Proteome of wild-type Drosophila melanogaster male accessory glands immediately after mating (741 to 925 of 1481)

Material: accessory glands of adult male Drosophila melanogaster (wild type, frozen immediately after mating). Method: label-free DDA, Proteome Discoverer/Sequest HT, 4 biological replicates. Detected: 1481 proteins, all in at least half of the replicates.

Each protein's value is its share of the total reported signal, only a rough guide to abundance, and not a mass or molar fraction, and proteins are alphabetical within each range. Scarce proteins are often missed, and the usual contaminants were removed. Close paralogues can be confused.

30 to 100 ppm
Aspartate--tRNA ligase, cytoplasmic (Aats-asp) [Q7K0E6]; Acetyl-CoA acetyltransferase 1, isoform A (Acat1) [Q9W3N9]; Acetyl-coenzyme A synthetase (AcCoAS) [Q9VP61]; Accessory gland protein 63F, isoform B (Acp63F) [A0A0S0WIC6]; Eukaryotic translation initiation factor 3 subunit J (Adam) [A0A0B4LF26]; A kinase anchor protein 200, isoform D (Akap200) [Q86BM5]; ALG-2 interacting protein X (ALiX) [Q9VB05]; Alpha-mannosidase (alpha-Man-II) [A0A0B4KFG0]; palmitoyl-protein hydrolase (Apt1) [C0PDF4]; BcDNA.GH10614 (Ar3) [Q9Y112]; AP complex subunit beta (Bap) [Q24253]; RH09070p (BcDNA:RH09070) [Q9W4U2]; Transcription factor BTF3 (bic) [Q7KM15]; TA01656p1 (BVR) [Q9VH72]; Adenylyl cyclase-associated protein (capt) [Q9VPX7]; Ccp84Ag (Ccp84Ag) [O97064]; Chaperonin containing TCP1 subunit 5, isoform B (Cct5) [A1Z8U4]; Dynein light chain 2, cytoplasmic (Cdlc2) [O96860]; Complex I-B12 (CG10320) [Q9W2E8]; CG10616 [C8VV60]; Complex I-B15 (CG12859) [Q6IDF5]; Regulatory particle non-ATPase 13, isoform G (CG13349) [A0A0B4LFA6]; Late endosomal/lysosomal adaptor and MAPK and MTOR activator 5 (CG14812) [O96824]; Uncharacterized protein (CG15641) [Q9VXU9]; Seryl-tRNA synthetase (CG17259) [Q9VQL1]; Proteasome subunit beta (CG17331) [Q9VJJ0]; Lethal (3) 80Fj, isoform A (CG17514) [Q7PLL6]; Procollagen-proline 4-dioxygenase (CG18749) [Q8MSK0].
GH28833p (CG2640) [Q9VI66]; Uncharacterized protein, isoform A (CG31075) [Q9VB96]; Leucyl-tRNA synthetase (CG33123) [Q9VQR8]; 1,4-alpha-glucan branching enzyme (CG33138) [A1Z992]; GH17623p (CG3364) [Q7K332]; Uncharacterized protein, isoform A (CG34299) [A8JRH0]; Complex I-B16.6 (CG3446) [Q9W402]; Seminal fluid protein (CG42682) [M9MRP0]; Uncharacterized protein, isoform A (CG42782) [A0A0B4JCR3]; Uncharacterized protein (CG43123) [A0A0B4K830]; Uncharacterized protein (CG44198) [A0A6H2EI34]; Protein YIPF (CG4645) [Q9VYI1]; Isocitrate dehydrogenase (NAD(+)) 3 non-catalytic subunit gamma, isoform D (CG5028) [A8JRC1]; TIL domain-containing protein (CG5267) [A1ZAJ3]; CG5276 protein (CG5276) [Q9VGN8]; T-complex protein 1 subunit delta (CG5525) [Q9VK69]; MICOS complex subunit (CG5903) [Q9VEY5]; NADH dehydrogenase (Ubiquinone) 13 kDa B subunit (CG6463) [Q9VTB4]; CCT-beta (CG7033) [Q9W392]; (S)-3-amino-2-methylpropionate transaminase (CG7433) [Q9VW68]; Delta-1-pyrroline-5-carboxylate synthase (CG7470) [Q9VNW6]; Dymeclin (CG8230) [Q7KNA0]; Putative fatty acyl-CoA reductase CG8306 (CG8306) [Q960W6]; Phosphatidic acid phospholipase A1, isoform D (CG8552) [X2JDJ3]; Endoplasmic reticulum junction formation protein lunapark (CG8735) [Q7K2N0]; UPF0389 protein CG9231 (CG9231) [Q9VW12]; Malectin domain-containing protein (CG9257) [Q9VIG0]; Inositol-1-monophosphatase (CG9391) [Q7KTW5].
Cytoplasmic linker protein 190, isoform M (CLIP-190) [E1JHJ9]; Carnosine dipeptidase 2, isoform A (Cndp2) [Q8MT58]; Conserved oligomeric Golgi complex subunit 8 (Cog8) [Q9VKH0]; Cytosolic Prostaglandin E synthase (cPges) [Q9VH95]; UMP-CMP kinase (Dak1) [Q9VBI2]; DDRGK domain-containing protein 1 (Ddrgk1) [Q9VDD1]; Dynein heavy chain 64C, isoform G (Dhc64C) [M9PEC8]; Solute carrier family 12 member 9 (Dmel\CG10413) [Q9VJ75]; GH08893p (Dmel\CG11790) [Q8SWX6]; FXNA-like protease (Dmel\CG11961) [Q4U2G8]; RE59932p (Dmel\CG12121) [Q9W366]; GEO08095p1 (Dmel\CG14275) [Q9VLP1]; propanoyl-CoA C-acyltransferase (Dmel\CG17597) [Q9VJ44]; GH17801p (Dmel\CG17660) [Q9VQ34]; Zinc carboxypeptidase A 1 (Dmel\CG2915) [Q0E9F9]; RE43153p (Dmel\CG3097) [Q9W478]; RE50040p (Dmel\CG5510) [Q9VCC2]; Endoplasmic reticulum lectin 1 (Dmel\CG6766) [Q9VKC7]; Endoplasmic reticulum-Golgi intermediate compartment protein 3 (Dmel\CG7011) [Q9VUM3]; RH57257p (Dmel\CG7322) [Q9VWP2]; LD05247p (Dmel\CG8839) [Q7K2E1]; GEO01508p1 (Dmel\CG8993) [Q9W022]; FI09914p (Dmel\CG9175) [Q9VMH4]; DnaJ-like-2, isoform A (Droj2) [Q9VFV9]; Eukaryotic initiation factor 4B (eIF-4B) [Q8SYL3]; Eukaryotic translation initiation factor 3 subunit F-1 (eIF3f1) [Q9VN50]; Gamma-cystathionase (Eip55E) [Q7JXZ2]; Ethanol sensitive with low memory, isoform A (elm) [Q9VNF9].
Elongin B (Elongin-B) [O44226]; ER membrane protein complex subunit 8/9 homolog (EMC8-9) [Q9W1Y1]; Fasciclin 1, isoform G (Fas1) [A0A0B4KH94]; Peptidylprolyl isomerase (Fkbp13) [A0A0B4K7C5]; Friend of echinoid, isoform H (fred) [A0A023GPK8]; GCS light chain (Gclm) [Q9VCW6]; Guanine nucleotide-binding protein subunit gamma-1 (Ggamma1) [P38040]; Putative hydroxypyruvate isomerase (Gip) [P36951]; GEO09476p1 (glob1) [Q9VF15]; Glycine--tRNA ligase (GlyRS) [Q9VUK8]; Golgin-84 (Golgin84) [Q8SZ63]; Aspartate transaminase (Got1) [A1ZAA5]; ATP-dependent RNA helicase WM6 (Hel25E) [Q27268]; Beta-N-acetylhexosaminidase (Hexo2) [Q9W3C4]; 3-hydroxyisobutyrate dehydrogenase, mitochondrial (Hibadh) [Q9V8M5]; HMG-coA reductase degradation 3, isoform A (Hrd3) [Q9V415]; IGF-II mRNA-binding protein, isoform K (Imp) [Q0KHU2]; Citrate hydro-lyase (Irp-1B) [Q9VGZ3]; Importin subunit alpha (Kap-alpha3) [Q9V455]; FI07923p (Karybeta3) [Q9VN44]; Kinesin heavy chain (Khc) [P17210]; Fumarate hydratase (l(1)G0255) [Q9W3X6]; RNA-binding protein lark (lark) [Q94901]; Enoyl-[acyl-carrier-protein] reductase, mitochondrial (Mecr) [Q9V6U9]; Solute carrier family 35 member B1 homolog (meigo) [Q9VDD7]; MET75Ca protein (Met75Cb) [Q9V449]; Mitochondrial import receptor subunit TOM22 homolog (mge) [Q9VZL1]; AT14585p (mil) [Q9VAZ1].
LD12946p (MSBP) [Q9VXM4]; LD30602p (mtgo) [Q9VJJ8]; Probable NADH dehydrogenase [ubiquinone] iron-sulfur protein 7, mitochondrial (ND-20) [Q9VXK7]; NADH dehydrogenase (ubiquinone) 23 kDa subunit (ND-23) [Q9VF27]; Nucleoplasmin-like protein (Nlp) [Q27415]; Vesicle-fusing ATPase 2 (Nsf2) [P54351]; E3 SUMO-protein ligase RanBP2 (Nup358) [A0A0B4K7J2]; General vesicular transport factor p115 (p115) [Q9W3N6]; Serine/threonine-protein phosphatase Pgam5, mitochondrial (Pgam5) [O46084]; 6-phosphogluconate dehydrogenase, decarboxylating (Pgd) [P41572]; Protein Pixie (pix) [Q9VSS1]; cAMP-dependent protein kinase catalytic subunit 1 (Pka-C1) [P12370]; tyrosinase (PPO1) [Q7K2W6]; Proteasome subunit alpha type-5 (Prosalpha5) [Q95083]; Proteasome subunit alpha type-3 (Prosalpha7) [Q9V5C6]; Proteasome subunit beta (Prosbeta1) [A0AQH0]; Proteasome subunit beta (Prosbeta5) [Q7K148]; LD15904p (pzg) [Q9VP57]; Rab6, isoform B (Rab6) [X2J5T3]; Ras-related protein Rab7 (Rab7) [O76742]; small monomeric GTPase (Rala) [Q962I2]; Rhythmically expressed gene 2 protein (Reg-2) [Q94915]; AT27578p (rin) [Q9VFT4]; RNA helicase (Rm62) [E1JJ68]; 26S proteasome non-ATPase regulatory subunit 14 (Rpn11) [Q9V3H2]; GH11341p (Rpn5) [Q9V3Z4]; RH49330p (Sccpdh2) [Q9VG81]; Reticulocalbin-3 (scf) [Q9W0H8].
IP18173p (Sec20) [Q9VNI9]; Protein seele (sel) [Q7JXF7]; LD40489p (SF2) [Q9V3W7]; Seminal fluid protein 23F (Sfp23F) [B4ZJ89]; Seminal fluid protein 24C1 (Sfp24C1) [E1JHS6]; Superoxide dismutase (Sod2) [A0A0B4LGQ1]; Serpin 28Db (Spn28Db) [Q9VLV3]; FI01422p (Spn43Ab) [A1Z6V5]; Secretory pathway calcium atpase, isoform G (SPoCk) [M9PG15]; Signal recognition particle 9 kDa protein (Srp9) [Q9VSC1]; GEO09608p1 (ssp7) [Q8IR95]; CCT-alpha (T-cp1) [A4V391]; FI17817p1 (Tango5) [Q9W2S1]; Mitochondrial import inner membrane translocase subunit (Tim8) [X2JB87]; LD31235p (TORIP) [Q9VW40]; Terribly reduced optic lobes, isoform AI (trol) [M9NET2]; AT08565p (Txl) [Q9VRP3]; Ubiquilin-like protein (Ubqn) [Q9VWD9]; LD32918p (udt) [Q9VCI4]; GEO06356p1 (Uev1A) [Q9VRL1]; Varicose, isoform C (vari) [Q2PDR9]; V-type proton ATPase subunit D 1 (Vha36-1) [Q9V7D2]; Vesicle-fusing ATPase (Vps4) [Q9Y162]; Protein YIF1 (Yif1) [Q9VBC5]; Coatomer subunit zeta (zetaCOP) [Q9VV89].

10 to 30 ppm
AP-2 complex subunit alpha (AP-2alpha) [P91926]; Atlastin (atl) [Q9VC57]; Cathepsin B1, isoform A (CG10992) [Q9VY87]; Uncharacterized protein, isoform E (CG34041) [A0A0B4KHI9]; Cytochrome b5 (CG3566) [M9NEX3]; AaRS-interacting multifunctional protein 1 (CG8235) [A1Z7K8]; D-2-hydroxyglutarate dehydrogenase, mitochondrial (D2hgdh) [Q7K511]; FAD-dependent oxidoreductase domain-containing protein 1 (Dmel\CG3270) [A1Z6N5]; ATP-binding cassette sub-family F member 2 (Dmel\CG9281) [Q9VXR5]; G protein alpha q subunit (Galphaq) [P23625]; L-lactate dehydrogenase (ImpL3) [B5RJQ0]; Lingerer, isoform H (lig) [A0A0B4K7U5]; Limpet, isoform N (Lmpt) [M9PFX9]; GM03767p (mRpL12) [Q9VSR5]; GH08677p (nmd) [Q9VL02]; Glycine cleavage system H protein, mitochondrial (ppl) [Q9U616]; Palmitoyl-protein thioesterase 1 (Ppt1) [Q9W3C7]; LD34461p (Tom20) [Q95RF6]; Probable Ufm1-specific protease 2 (Ufsp2) [Q9VUR0]; V-type proton ATPase subunit S1 (VhaAC45) [Q7JR49].